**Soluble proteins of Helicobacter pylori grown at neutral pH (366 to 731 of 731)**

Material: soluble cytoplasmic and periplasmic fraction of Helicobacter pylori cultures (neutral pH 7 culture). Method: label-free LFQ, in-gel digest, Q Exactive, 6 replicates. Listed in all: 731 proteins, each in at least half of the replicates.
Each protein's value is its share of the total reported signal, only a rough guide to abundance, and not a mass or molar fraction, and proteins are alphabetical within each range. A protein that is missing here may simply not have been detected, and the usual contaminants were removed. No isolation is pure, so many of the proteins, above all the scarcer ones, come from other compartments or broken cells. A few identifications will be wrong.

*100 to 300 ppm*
HP0014 (hypothetical protein {Helicobacter pylori 26695}); HP0069 (urease accessory protein (ureF) {Helicobacter pylori 26695}); HP0070 (urease accessory protein (ureE) {Helicobacter pylori 26695}); HP0076 (ribosomal protein S20 (rpsT) {Helicobacter pylori 26695}); HP0124 (translation initiation factor IF-3 (infC) {Helicobacter pylori 26695}); HP0129 (hypothetical protein {Helicobacter pylori 26695}); HP0172 (molybdopterin biosynthesis protein (moeA) {Helicobacter pylori 26695}); HP0184 (hypothetical protein {Helicobacter pylori 26695}); HP0204 (hypothetical protein {Helicobacter pylori 26695}); HP0232 (secreted protein involved in flagellar motility {Helicobacter pylori 26695}); HP0240 (octaprenyl-diphosphate synthase (ispB) {Helicobacter pylori 26695}); HP0278 (guanosine pentaphosphate phosphohydrolase (gppA) {Helicobacter pylori 26695}); HP0297 (ribosomal protein L27 (rpmA) {Helicobacter pylori 26695}); HP0323 (membrane bound endonuclease (nuc) {Helicobacter pylori 26695}); HP0354 (deoxyxylulose-5-phosphate synthase, putative (dxs) {Helicobacter pylori 26695}); HP0408 (hypothetical protein {Helicobacter pylori 26695}); HP0482 (hypothetical protein {Helicobacter pylori 26695}); HP0486 (hypothetical protein {Helicobacter pylori 26695}); HP0545 (cag pathogenicity island protein (cag24) {Helicobacter pylori 26695}); HP0551 (ribosomal protein L31 (rpmE) {Helicobacter pylori 26695}); HP0566 (diaminopimelate epimerase (dapF) {Helicobacter pylori 26695}); HP0577 (methylene-tetrahydrofolate dehydrogenase (folD) {Helicobacter pylori 26695}); HP0606 (membrane fusion protein (mtrC) {Helicobacter pylori 26695}); HP0614 (hypothetical protein {Helicobacter pylori 26695}); HP0629 (hypothetical protein {Helicobacter pylori 26695}).
HP0652 (phosphoserine phosphatase (serB) [3.1.3.3] {Helicobacter pylori 26695}); HP0689 (hypothetical protein {Helicobacter pylori 26695}); HP0705 (excinuclease ABC subunit A (uvrA) {Helicobacter pylori 26695}); HP0706 (outer membrane protein (omp15) {Helicobacter pylori 26695}); HP0719 (hypothetical protein {Helicobacter pylori 26695}); HP0729 (hypothetical protein {Helicobacter pylori 26695}); HP0735 (xanthine guanine phosphoribosyl transferase (gpt) {Helicobacter pylori 26695}); HP0797 (flagellar sheath adhesin hpaA {Helicobacter pylori 26695}); HP0845 (hydroxyethylthiazole kinase (thiM) [2.7.1.50] {Helicobacter pylori 26695}); HP0852 (hypothetical protein {Helicobacter pylori 26695}); HP0857 (phosphoheptose isomerase (gmhA) {Helicobacter pylori 26695}); HP0866 (transcription elongation factor GreA (greA) {Helicobacter pylori 26695}); HP0913 (outer membrane protein (omp21) {Helicobacter pylori 26695}); HP0943 (D-amino acid dehydrogenase (dadA) {Helicobacter pylori 26695}); HP0944 (conserved hypothetical protein {Helicobacter pylori 26695}); HP0979 (cell divison protein (ftsZ) {Helicobacter pylori 26695}); HP1019 (serine protease (htrA) {Helicobacter pylori 26695}); HP1020 (conserved hypothetical protein {Helicobacter pylori 26695}); HP1029 (hypothetical protein {Helicobacter pylori 26695}); HP1060 (hypothetical protein {Helicobacter pylori 26695}); HP1062 (S-adenosylmethionine:tRNA ribosyltransferase-isomerase (queA) {Helicobacter pylori 26695}); HP1089 (hypothetical protein {Helicobacter pylori 26695}); HP1103 (glucokinase (glk) {Helicobacter pylori 26695}); HP1151 (ribosomal protein S16 (rpsP) {Helicobacter pylori 26695}); HP1182 (conserved hypothetical protein {Helicobacter pylori 26695}).
HP1203 (transcription termination factor NusG (nusG) {Helicobacter pylori 26695}); HP1227 (cytochrome c553 {Helicobacter pylori 26695}); HP1237 (carbamoyl-phosphate synthetase (pyrAa) {Helicobacter pylori 26695}); HP1257 (orotate phosphoribosyltransferase (pyrE) {Helicobacter pylori 26695}); HP1311 (ribosomal protein L29 (rpmC) {Helicobacter pylori 26695}); HP1320 (ribosomal protein S10 (rpsJ) {Helicobacter pylori 26695}); HP1341 (siderophore-mediated iron transport protein (tonB) {Helicobacter pylori 26695}); HP1350 (protease {Helicobacter pylori 26695}); HP1363 (conserved hypothetical integral membrane protein {Helicobacter pylori 26695}); HP1386 (D-ribulose-5-phosphate 3 epimerase (rpe) {Helicobacter pylori 26695}); HP1431 (16S rRNA (adenosine-N6,N6-)-dimethyltransferase (ksgA) {Helicobacter pylori 26695}); HP1456 (membrane-associated lipoprotein (lpp20) {Helicobacter pylori 26695}); HP1469 (outer membrane protein (omp31) {Helicobacter pylori 26695}); HP1501 (outer membrane protein (omp32) {Helicobacter pylori 26695}); HP1542 (hypothetical protein {Helicobacter pylori 26695}); HP1553 (helicase {Helicobacter pylori 26695}).

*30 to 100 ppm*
HP0019 (chemotaxis protein (cheV) {Helicobacter pylori 26695}); HP0031 (hypothetical protein {Helicobacter pylori 26695}); HP0034 (aspartate 1-decarboxylase (panD) [4.1.1.11] {Helicobacter pylori 26695}); HP0047 (hydrogenase expression-formation protein (hypE) {Helicobacter pylori 26695}); HP0048 (transcriptional regulator (hypF) {Helicobacter pylori 26695}); HP0060 (hypothetical protein {Helicobacter pylori 26695}); HP0092 (type II restriction enzyme M protein (hsdM) {Helicobacter pylori 26695}); HP0097 (hypothetical protein {Helicobacter pylori 26695}); HP0116 (DNA topoisomerase I (topA) {Helicobacter pylori 26695}); HP0125 (ribosomal protein L35 (rpmI) {Helicobacter pylori 26695}); HP0127 (outer membrane protein (omp4) {Helicobacter pylori 26695}); HP0138 (conserved hypothetical iron-sulfur protein {Helicobacter pylori 26695}); HP0152 (hypothetical protein {Helicobacter pylori 26695}); HP0169 (collagenase (prtC) {Helicobacter pylori 26695}); HP0171 (peptide chain release factor RF-2 (prfB) {Helicobacter pylori 26695}); HP0185 (hypothetical protein {Helicobacter pylori 26695}); HP0193 (fumarate reductase, cytochrome b subunit (frdC) {Helicobacter pylori 26695}); HP0222 (hypothetical protein {Helicobacter pylori 26695}); HP0230 (CTP:CMP-3-deoxy-D-manno-octulosonate-cytidylyl-transferase (kdsB) {Helicobacter pylori 26695}); HP0237 (porphobilinogen deaminase (hemC) [4.3.1.8] {Helicobacter pylori 26695}); HP0239 (glutamyl-tRNA reductase (hemA) {Helicobacter pylori 26695}); HP0247 (ATP-dependent RNA helicase, DEAD-box family (deaD) {Helicobacter pylori 26695}); HP0268 (hypothetical protein {Helicobacter pylori 26695}); HP0275 (ATP-dependent nuclease (addB) {Helicobacter pylori 26695}).
HP0315 (virulence associated protein D (vapD) {Helicobacter pylori 26695}); HP0331 (cell division inhibitor (minD) {Helicobacter pylori 26695}); HP0352 (flagellar motor switch protein (fliG) {Helicobacter pylori 26695}); HP0357 (short chain alcohol dehydrogenase {Helicobacter pylori 26695}); HP0374 (conserved hypothetical protein {Helicobacter pylori 26695}); HP0400 (penicillin tolerance protein (lytB) {Helicobacter pylori 26695}); HP0404 (protein kinase C inhibitor (SP:P16436) {Helicobacter pylori 26695}); HP0418 (hypothetical protein {Helicobacter pylori 26695}); HP0473 (molybdenum ABC transporter, periplasmic molybdate-binding protein (modA) {Helicobacter pylori 26695}); HP0507 (conserved hypothetical protein {Helicobacter pylori 26695}); HP0520 (cag pathogenicity island protein (cag1) {Helicobacter pylori 26695}); HP0522 (cag pathogenicity island protein (cag3) {Helicobacter pylori 26695}); HP0525 (virB11 homolog {Helicobacter pylori 26695}); HP0527 (cag pathogenicity island protein (cag7) {Helicobacter pylori 26695}); HP0543 (cag pathogenicity island protein (cag22) {Helicobacter pylori 26695}); HP0549 (glutamate racemase (glr) [5.1.1.3] {Helicobacter pylori 26695}); HP0569 (GTP-binding protein (gtp1) {Helicobacter pylori 26695}); HP0588 (ferrodoxin-like protein {Helicobacter pylori 26695}); HP0598 (8-amino-7-oxononanoate synthase (bioF) {Helicobacter pylori 26695}); HP0615 (DNA ligase (lig) [6.5.1.2] {Helicobacter pylori 26695}); HP0616 (chemotaxis protein (cheV) {Helicobacter pylori 26695}); HP0625 (protein E (gcpE) {Helicobacter pylori 26695}); HP0635 (hydrogenase accessory protein HydE (hydE) {Helicobacter pylori 26695}); HP0639 (conserved hypothetical protein {Helicobacter pylori 26695}).
HP0645 (soluble lytic murein transglycosylase (slt) {Helicobacter pylori 26695}); HP0648 (UDP-N-acetylglucosamine enolpyruvyl transferase (murZ) {Helicobacter pylori 26695}); HP0656 (conserved hypothetical protein {Helicobacter pylori 26695}); HP0659 (hypothetical protein {Helicobacter pylori 26695}); HP0663 (chorismate synthase (aroC) [4.6.1.4] {Helicobacter pylori 26695}); HP0709 (conserved hypothetical protein {Helicobacter pylori 26695}); HP0720 (hypothetical protein {Helicobacter pylori 26695}); HP0727 (transcriptional regulator, putative {Helicobacter pylori 26695}); HP0742 (phosphoribosylpyrophosphate synthetase (prsA) {Helicobacter pylori 26695}); HP0748 (cell division protein (ftsE) {Helicobacter pylori 26695}); HP0760 (conserved hypothetical protein {Helicobacter pylori 26695}); HP0763 (cell division protein (ftsY) {Helicobacter pylori 26695}); HP0776 (hypothetical protein {Helicobacter pylori 26695}); HP0778 (hypothetical protein {Helicobacter pylori 26695}); HP0785 (conserved hypothetical secreted protein {Helicobacter pylori 26695}); HP0790 (anti-codon nuclease masking agent (prrB) {Helicobacter pylori 26695}); HP0799 (molybdopterin biosynthesis protein (mog) {Helicobacter pylori 26695}); HP0800 (molybdopterin converting factor, subunit 2 (moaE) {Helicobacter pylori 26695}); HP0822 (homoserine dehydrogenase (metL) {Helicobacter pylori 26695}); HP0827 (ss-DNA binding protein 12RNP2 precursor {Helicobacter pylori 26695}); HP0922 (toxin-like outer membrane protein {Helicobacter pylori 26695}); HP0924 (4-oxalocrotonate tautomerase (dmpI) {Helicobacter pylori 26695}); HP0940 (amino acid ABC transporter, periplasmic binding protein (yckK) {Helicobacter pylori 26695}); HP0941 (alanine racemase, biosynthetic (alr) [5.1.1.1] {Helicobacter pylori 26695}).
HP0961 (glycerol-3-phosphate dehydrogenase, NAD(P)+ dependent {Helicobacter pylori 26695}); HP0966 (conserved hypothetical protein {Helicobacter pylori 26695}); HP0976 (adenosylmethionine-8-amino-7-oxononanoate aminotransferase (bioA) {Helicobacter pylori 26695}); HP0994 (hypothetical protein {Helicobacter pylori 26695}); HP1011 (dihydroorotate dehydrogenase (pyrD) {Helicobacter pylori 26695}); HP1030 (fliY protein (fliY) {Helicobacter pylori 26695}); HP1065 (hypothetical protein {Helicobacter pylori 26695}); HP1067 (chemotaxis protein (cheY) {Helicobacter pylori 26695}); HP1073 (copper ion binding protein (copP) {Helicobacter pylori 26695}); HP1112 (adenylosuccinate lyase (purB) {Helicobacter pylori 26695}); HP1126 (colicin tolerance-like protein (tolB) {Helicobacter pylori 26695}); HP1139 (SpoOJ regulator (soj) {Helicobacter pylori 26695}); HP1152 (signal recognition particle protein (ffh) {Helicobacter pylori 26695}); HP1157 (outer membrane protein (omp26) {Helicobacter pylori 26695}); HP1158 (pyrroline-5-carboxylate reductase (proC) [1.5.1.2] {Helicobacter pylori 26695}); HP1207 (hypothetical protein {Helicobacter pylori 26695}); HP1208 (ulcer associated adenine specific DNA methyltransferase {Helicobacter pylori 26695}); HP1222 (D-lactate dehydrogenase (dld) {Helicobacter pylori 26695}); HP1223 (hypothetical protein {Helicobacter pylori 26695}); HP1229 (aspartokinase (lysC) {Helicobacter pylori 26695}); HP1236 (hypothetical protein {Helicobacter pylori 26695}); HP1242 (conserved hypothetical protein {Helicobacter pylori 26695}); HP1249 (shikimate 5-dehydrogenase (aroE) {Helicobacter pylori 26695}); HP1264 (hypothetical protein {Helicobacter pylori 26695}).
HP1268 (NADH-ubiquinone oxidoreductase, NQO9 subunit (NQO9) {Helicobacter pylori 26695}); HP1277 (tryptophan synthase, alpha subunit (trpA) [4.2.1.20] {Helicobacter pylori 26695}); HP1279 (anthranilate isomerase (trpC) {Helicobacter pylori 26695}); HP1282 (anthranilate synthase component I (trpE) {Helicobacter pylori 26695}); HP1298 (translation initiation factor IF-1 (infA) {Helicobacter pylori 26695}); HP1299 (methionine amino peptidase (map) [3.4.11.18] {Helicobacter pylori 26695}); HP1306 (ribosomal protein S14 (rpsN) {Helicobacter pylori 26695}); HP1308 (ribosomal protein L24 (rplX) {Helicobacter pylori 26695}); HP1332 (co-chaperone and heat shock protein (dnaJ) {Helicobacter pylori 26695}); HP1335 (conserved hypothetical protein {Helicobacter pylori 26695}); HP1338 (nickel responsive regulator NikR (nikR) {Helicobacter pylori 26695}); HP1351 (hypothetical protein {Helicobacter pylori 26695}); HP1356 (quinolinate synthetase A (nadA) {Helicobacter pylori 26695}); HP1373 (rod shape-determining protein (mreB) {Helicobacter pylori 26695}); HP1374 (ATP-dependent protease ATPase subunit (clpX) {Helicobacter pylori 26695}); HP1411 (hypothetical protein {Helicobacter pylori 26695}); HP1429 (polysialic acid capsule expression protein (kpsF) {Helicobacter pylori 26695}); HP1433 (hypothetical protein {Helicobacter pylori 26695}); HP1447 (ribosomal protein L34 (rpmH) {Helicobacter pylori 26695}); HP1451 (hypothetical protein {Helicobacter pylori 26695}); HP1460 (DNA polymerase III alpha-subunit (dnaE) {Helicobacter pylori 26695}); HP1476 (phenylacrylic acid decarboxylase {Helicobacter pylori 26695}); HP1477 (hypothetical protein {Helicobacter pylori 26695}); HP1481 (hypothetical protein {Helicobacter pylori 26695}).
HP1505 (riboflavin biosynthesis protein RibD (ribD) [3.5.4.26 1.1.1.193] {Helicobacter pylori 26695}); HP1510 (conserved hypothetical protein {Helicobacter pylori 26695}); HP1530 (purine nucleoside phosphorylase (punB) {Helicobacter pylori 26695}); HP1573 (conserved hypothetical protein {Helicobacter pylori 26695}); HP1578 (LPS biosynthesis protein {Helicobacter pylori 26695}); HP1583 (pyridoxal phosphate biosynthetic protein A (pdxA) {Helicobacter pylori 26695}).

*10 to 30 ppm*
HP0036 (hypothetical protein {Helicobacter pylori 26695}); HP0077 (peptide chain release factor RF-1 (prfA) {Helicobacter pylori 26695}); HP0082 (methyl-accepting chemotaxis transducer (tlpC) {Helicobacter pylori 26695}); HP0103 (methyl-accepting chemotaxis protein (tlpB) {Helicobacter pylori 26695}); HP0114 (hypothetical protein {Helicobacter pylori 26695}); HP0120 (hypothetical protein {Helicobacter pylori 26695}); HP0137 (hypothetical protein {Helicobacter pylori 26695}); HP0148 (hypothetical protein {Helicobacter pylori 26695}); HP0159 (lipopolysaccharide 1,2-glucosyltransferase (rfaJ) {Helicobacter pylori 26695}); HP0181 (hypothetical protein {Helicobacter pylori 26695}); HP0200 (ribosomal protein L32 (rpmF) {Helicobacter pylori 26695}); HP0216 (conserved hypothetical protein {Helicobacter pylori 26695}); HP0284 (conserved hypothetical integral membrane protein {Helicobacter pylori 26695}); HP0290 (diaminopimelate decarboxylase (dap decarboxylase) (lysA) {Helicobacter pylori 26695}); HP0292 (hypothetical protein {Helicobacter pylori 26695}); HP0301 (dipeptide ABC transporter, ATP-binding protein (dppD) {Helicobacter pylori 26695}); HP0302 (dipeptide ABC transporter, ATP-binding protein (dppF) {Helicobacter pylori 26695}); HP0303 (GTP-binding protein (obg) {Helicobacter pylori 26695}); HP0326 (CMP-N-acetylneuraminic acid synthetase (neuA) {Helicobacter pylori 26695}); HP0329 (NH(3)-dependent NAD+ synthetase (nadE) {Helicobacter pylori 26695}); HP0379 (fucosyltransferase {Helicobacter pylori 26695}); HP0384 (hypothetical protein {Helicobacter pylori 26695}); HP0385 (hypothetical protein {Helicobacter pylori 26695}); HP0391 (purine-binding chemotaxis protein (cheW) {Helicobacter pylori 26695}); HP0393 (chemotaxis protein (cheV) {Helicobacter pylori 26695}); HP0395 (conserved hypothetical protein {Helicobacter pylori 26695}); HP0406 (hypothetical protein {Helicobacter pylori 26695}); HP0421 (type 1 capsular polysaccharide biosynthesis protein J (capJ) {Helicobacter pylori 26695}); HP0466 (conserved hypothetical protein {Helicobacter pylori 26695}); HP0469 (conserved hypothetical protein {Helicobacter pylori 26695}).
HP0506 (conserved hypothetical secreted protein {Helicobacter pylori 26695}); HP0530 (cag pathogenicity island protein (cag10) {Helicobacter pylori 26695}); HP0544 (cag pathogenicity island protein (cag23) {Helicobacter pylori 26695}); HP0552 (conserved hypothetical protein {Helicobacter pylori 26695}); HP0557 (acetyl-coenzyme A carboxylase (accA) {Helicobacter pylori 26695}); HP0582 (hypothetical protein {Helicobacter pylori 26695}); HP0593 (adenine specific DNA methyltransferase (mod) {Helicobacter pylori 26695}); HP0596 (lipoprotein, putative {Helicobacter pylori 26695}); HP0597 (penicillin-binding protein 1A (PBP-1A) {Helicobacter pylori 26695}); HP0631 (quinone-reactive Ni-Fe hydrogenase, small subunit (hydA) {Helicobacter pylori 26695}); HP0662 (ribonuclease III (rnc) {Helicobacter pylori 26695}); HP0671 (outer membrane protein (omp14) {Helicobacter pylori 26695}); HP0686 (iron(III) dicitrate transport protein (fecA) {Helicobacter pylori 26695}); HP0707 (conserved hypothetical protein {Helicobacter pylori 26695}); HP0731 (hypothetical protein {Helicobacter pylori 26695}); HP0745 (conserved hypothetical protein {Helicobacter pylori 26695}); HP0747 (conserved hypothetical protein {Helicobacter pylori 26695}); HP0791 (cadmium-transporting ATPase, P-type (cadA) {Helicobacter pylori 26695}); HP0792 (sigma-54 interacting protein {Helicobacter pylori 26695}); HP0798 (molybdenum cofactor biosynthesis protein C (moaC) {Helicobacter pylori 26695}); HP0813 (conserved hypothetical protein {Helicobacter pylori 26695}); HP0814 (thiamin biosynthesis protein (thiF) {Helicobacter pylori 26695}); HP0853 (ABC transporter, ATP-binding protein (yheS) {Helicobacter pylori 26695}); HP0862 (hypothetical protein {Helicobacter pylori 26695}); HP0867 (lipid A disaccharide synthetase (lpxB) [2.4.1.182] {Helicobacter pylori 26695}); HP0883 (Holliday junction DNA helicase (ruvA) {Helicobacter pylori 26695}); HP0893 (hypothetical protein {Helicobacter pylori 26695}); HP0896 (outer membrane protein (omp19) {Helicobacter pylori 26695}); HP0928 (GTP cyclohydrolase I (folE) [3.5.4.16] {Helicobacter pylori 26695}); HP0933 (hypothetical protein {Helicobacter pylori 26695}).
HP0950 (acetyl-CoA carboxylase beta subunit (accD) {Helicobacter pylori 26695}); HP0952 (conserved hypothetical integral membrane protein {Helicobacter pylori 26695}); HP0959 (conserved hypothetical protein {Helicobacter pylori 26695}); HP0970 (nickel-cobalt-cadmium resistance protein (nccB) {Helicobacter pylori 26695}); HP0978 (cell division protein (ftsA) protein {Helicobacter pylori 26695}); HP1002 (lipoprotein, putative {Helicobacter pylori 26695}); HP1035 (flagellar biosynthesis protein (flhF) {Helicobacter pylori 26695}); HP1036 (7, 8-dihydro-6-hydroxymethylpterin-pyrophosphokinase (folK) {Helicobacter pylori 26695}); HP1046 (conserved hypothetical protein {Helicobacter pylori 26695}); HP1050 (homoserine kinase (thrB) [2.7.1.39] {Helicobacter pylori 26695}); HP1053 (hypothetical protein {Helicobacter pylori 26695}); HP1075 (conserved hypothetical protein {Helicobacter pylori 26695}); HP1095 (IS605 transposase (tnpB) {Helicobacter pylori 26695}); HP1102 (6-phosphogluconolactonase (pgl) [3.1.1.31] {Helicobacter pylori 26695}); HP1114 (excinuclease ABC subunit B (uvrB) {Helicobacter pylori 26695}); HP1117 (conserved hypothetical secreted protein {Helicobacter pylori 26695}); HP1124 (hypothetical protein {Helicobacter pylori 26695}); HP1131 (ATP synthase F1, subunit epsilon (atpC) {Helicobacter pylori 26695}); HP1135 (ATP synthase F1, subunit delta (atpH) {Helicobacter pylori 26695}); HP1138 (plasmid replication-partition related protein {Helicobacter pylori 26695}); HP1141 (methionyl-tRNA formyltransferase (fmt) [2.1.2.9] {Helicobacter pylori 26695}); HP1143 (hypothetical protein {Helicobacter pylori 26695}); HP1204 (ribosomal protein L33 (rpmG) {Helicobacter pylori 26695}); HP1221 (undecaprenyl diphosphate synthase [2.5.1.31] {Helicobacter pylori 26695}); HP1232 (dihydropteroate synthase (folP) {Helicobacter pylori 26695}); HP1243 (outer membrane protein (omp28) {Helicobacter pylori 26695}); HP1248 (virulence associated protein homolog (vacB) {Helicobacter pylori 26695}); HP1362 (replicative DNA helicase (dnaB) {Helicobacter pylori 26695}); HP1366 (type IIS restriction enzyme R protein (MBOIIR) {Helicobacter pylori 26695}); HP1368 (type IIS restriction enzyme M2 protein (mod) {Helicobacter pylori 26695}).
HP1406 (biotin synthetase (bioB) [2.8.1.6] {Helicobacter pylori 26695}); HP1413 (conserved hypothetical protein {Helicobacter pylori 26695}); HP1414 (conserved hypothetical protein {Helicobacter pylori 26695}); HP1423 (conserved hypothetical protein {Helicobacter pylori 26695}); HP1455 (hypothetical protein {Helicobacter pylori 26695}); HP1459 (conserved hypothetical protein {Helicobacter pylori 26695}); HP1470 (DNA polymerase I (polA) {Helicobacter pylori 26695}); HP1475 (lipopolysaccharide core biosynthesis protein (kdtB) {Helicobacter pylori 26695}); HP1483 (gerC2 protein (gerC2) {Helicobacter pylori 26695}); HP1497 (peptidyl-tRNA hydrolase (pth) [3.1.1.29] {Helicobacter pylori 26695}); HP1517 (type IIS restriction enzyme R and M protein (ECO57IR) {Helicobacter pylori 26695}); HP1540 (ubiquinol cytochrome c oxidoreductase, Rieske 2Fe-2S subunit (fbcF) {Helicobacter pylori 26695}).

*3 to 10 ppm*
HP0028 (conserved hypothetical secreted protein {Helicobacter pylori 26695}); HP0035 (conserved hypothetical protein {Helicobacter pylori 26695}); HP0080 (hypothetical protein {Helicobacter pylori 26695}); HP0087 (lipoprotein, putative {Helicobacter pylori 26695}); HP0100 (conserved hypothetical protein {Helicobacter pylori 26695}); HP0119 (hypothetical protein {Helicobacter pylori 26695}); HP0140 (L-lactate permease (lctP) {Helicobacter pylori 26695}); HP0145 (cytochrome c oxidase, monoheme subunit, membrane-bound (fixO) {Helicobacter pylori 26695}); HP0147 (cytochrome c oxidase, diheme subunit, membrane-bound (fixP) {Helicobacter pylori 26695}); HP0217 (hypothetical protein {Helicobacter pylori 26695}); HP0223 (ATP-dependent protease (sms) {Helicobacter pylori 26695}); HP0250 (oligopeptide ABC transporter, ATP-binding protein (oppD) {Helicobacter pylori 26695}); HP0252 (outer membrane protein (omp7) {Helicobacter pylori 26695}); HP0280 (heat shock protein B (ibpB) {Helicobacter pylori 26695}); HP0282 (hypothetical protein {Helicobacter pylori 26695}); HP0312 (conserved hypothetical ATP-binding protein {Helicobacter pylori 26695}); HP0333 (DNA processing chain A (dprA) {Helicobacter pylori 26695}); HP0355 (GTP-binding membrane protein (lepA) {Helicobacter pylori 26695}); HP0358 (hypothetical protein {Helicobacter pylori 26695}).
HP0416 (cyclopropane fatty acid synthase (cfa) {Helicobacter pylori 26695}); HP0494 (UDP-N-acetylmuramoylalanine-D-glutamate ligase (murD) {Helicobacter pylori 26695}); HP0519 (conserved hypothetical protein {Helicobacter pylori 26695}); HP0528 (cag pathogenicity island protein (cag8) {Helicobacter pylori 26695}); HP0537 (cag pathogenicity island protein (cag16) {Helicobacter pylori 26695}); HP0554 (hypothetical protein {Helicobacter pylori 26695}); HP0592 (type III restriction enzyme R protein (res) {Helicobacter pylori 26695}); HP0613 (ABC transporter, ATP-binding protein {Helicobacter pylori 26695}); HP0638 (outer membrane protein (omp13) {Helicobacter pylori 26695}); HP0655 (protective surface antigen D15 {Helicobacter pylori 26695}); HP0687 (iron(II) transport protein (feoB) {Helicobacter pylori 26695}); HP0809 (hypothetical protein {Helicobacter pylori 26695}); HP0812 (hypothetical protein {Helicobacter pylori 26695}); HP0826 (lipooligosaccharide 5G8 epitope biosynthesis-associated protein (lex2B) {Helicobacter pylori 26695}); HP0841 (pantothenate metabolism flavoprotein (dfp) {Helicobacter pylori 26695}); HP0860 (conserved hypothetical protein {Helicobacter pylori 26695}); HP0863 (lipoprotein, putative {Helicobacter pylori 26695}); HP0983 (conserved hypothetical integral membrane protein {Helicobacter pylori 26695}); HP1024 (co-chaperone-curved DNA binding protein A (CbpA) {Helicobacter pylori 26695}).
HP1034 (ATP-binding protein (ylxH) {Helicobacter pylori 26695}); HP1069 (cell division protein (ftsH) {Helicobacter pylori 26695}); HP1077 (nickel transport protein (nixA) {Helicobacter pylori 26695}); HP1261 (NADH-ubiquinone oxidoreductase, NQO6 subunit (NQO6) {Helicobacter pylori 26695}); HP1339 (biopolymer transport protein (exbB) {Helicobacter pylori 26695}); HP1342 (outer membrane protein (omp29) {Helicobacter pylori 26695}); HP1395 (outer membrane protein (omp30) {Helicobacter pylori 26695}); HP1400 (iron(III) dicitrate transport protein (fecA) {Helicobacter pylori 26695}); HP1416 (lipopolysaccharide 1,2-glucosyltransferase (rfaJ) {Helicobacter pylori 26695}); HP1418 (UDP-N-acetylenolpyruvoylglucosamine reductase (murB) [1.1.1.158] {Helicobacter pylori 26695}); HP1428 (conserved hypothetical protein {Helicobacter pylori 26695}); HP1442 (carbon storage regulator (csrA) {Helicobacter pylori 26695}); HP1445 (biopolymer transport protein (exbB) {Helicobacter pylori 26695}); HP1463 (hypothetical protein {Helicobacter pylori 26695}); HP1492 (conserved hypothetical nifU-like protein {Helicobacter pylori 26695}); HP1506 (glutamate permease (gltS) {Helicobacter pylori 26695}); HP1524 (hypothetical protein {Helicobacter pylori 26695}); HP1539 (ubiquinol cytochrome c oxidoreductase, cytochrome b subunit (fbcH) {Helicobacter pylori 26695}); HP1551 (conserved hypothetical secreted protein {Helicobacter pylori 26695}).

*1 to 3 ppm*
HP0229 (outer membrane protein (omp6) {Helicobacter pylori 26695}); HP0382 (zinc-metallo protease (YJR117W) {Helicobacter pylori 26695}); HP0576 (signal peptidase I (lepB) [3.4.21.89] {Helicobacter pylori 26695}); HP0605 (hypothetical protein {Helicobacter pylori 26695}); HP0607 (acriflavine resistance protein (acrB) {Helicobacter pylori 26695}); HP0844 (thiamine biosynthesis protein (thi) {Helicobacter pylori 26695}); HP0888 (iron(III) dicitrate ABC transporter, ATP-binding protein (fecE) {Helicobacter pylori 26695}); HP0977 (conserved hypothetical secreted protein {Helicobacter pylori 26695}); HP1068 (ribosomal protein L11 methyltransferase (prmA) {Helicobacter pylori 26695}); HP1105 (LPS biosynthesis protein {Helicobacter pylori 26695}); HP1284 (conserved hypothetical protein {Helicobacter pylori 26695}); HP1450 (inner membrane protein, 60 kDa (yidC) {Helicobacter pylori 26695}); HP1457 (hypothetical protein {Helicobacter pylori 26695}); HP1488 (conserved hypothetical secreted protein {Helicobacter pylori 26695}).

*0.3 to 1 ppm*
HP0492 (lipoprotein, putative {Helicobacter pylori 26695}).